**Effect of Akkermansia muciniphila within a synthetic human microbiota on gut metabolites of mice with EAE, negative ion mode**

Germ-free C57BL/6 mice were colonized either with a 14-member synthetic human gut community or with the same community lacking Akkermansia muciniphila, a bacterium that feeds on intestinal mucin. Both groups were then induced to develop experimental autoimmune encephalomyelitis (EAE), a mouse model of multiple sclerosis. Gut anions were compared by liquid chromatography–mass spectrometry.

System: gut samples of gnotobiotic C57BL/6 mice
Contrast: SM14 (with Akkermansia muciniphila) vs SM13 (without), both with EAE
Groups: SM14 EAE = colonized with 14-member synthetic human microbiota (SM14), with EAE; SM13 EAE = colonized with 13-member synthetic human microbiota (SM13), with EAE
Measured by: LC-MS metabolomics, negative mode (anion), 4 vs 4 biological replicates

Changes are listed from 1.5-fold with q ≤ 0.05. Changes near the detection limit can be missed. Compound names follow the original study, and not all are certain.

Of 80 compounds compared, 1 was higher and none lower in “SM14 EAE” than in “SM13 EAE”.

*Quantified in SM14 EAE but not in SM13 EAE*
2-Hydroxypentanoic acid  4/4 replicates

Of 80 anions tested, 2-hydroxypentanoic acid was higher with Akkermansia. It was detected in mice that carried the bacterium but not in those without it.